**DUF469 domain-containing protein (PA3046), Pseudomonas aeruginosa [Q9HZG2]**

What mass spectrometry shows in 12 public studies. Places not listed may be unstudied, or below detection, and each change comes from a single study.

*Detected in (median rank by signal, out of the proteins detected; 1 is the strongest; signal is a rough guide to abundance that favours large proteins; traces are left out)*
cultured cells: rank 850 of 3300 (7 studies, 560 to 1600)
intracellular in epithelial cells (Pseudomonas aeruginosa with Homo sapiens): rank 1100 of 4200 (1 study)
cultured cells (Pseudomonas aeruginosa with Pseudomonas phage phiKZ): rank 1300 of 3000 (2 studies, 810 to 1700)
cultured cells (Pseudomonas aeruginosa with Pseudomonas phage WCHPA-P1): rank 1500 of 3400 (1 study)

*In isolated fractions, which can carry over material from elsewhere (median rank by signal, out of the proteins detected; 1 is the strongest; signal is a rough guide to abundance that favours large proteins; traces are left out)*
cultured cells, extracellular vesicles: rank 300 of 1800 (1 study)
cultured cells, soluble fraction: rank 620 of 2200 (1 study)

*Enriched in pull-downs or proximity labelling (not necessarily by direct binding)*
heme probe IW02 vs DMSO, in probe-labelled, biotin-enriched proteins from Pseudomonas aeruginosa PAO1 cells: 4-fold (n=4)
heme probe IW28 vs DMSO, in probe-labelled, biotin-enriched proteins from Pseudomonas aeruginosa PAO1 cells: 2.3-fold (n=4)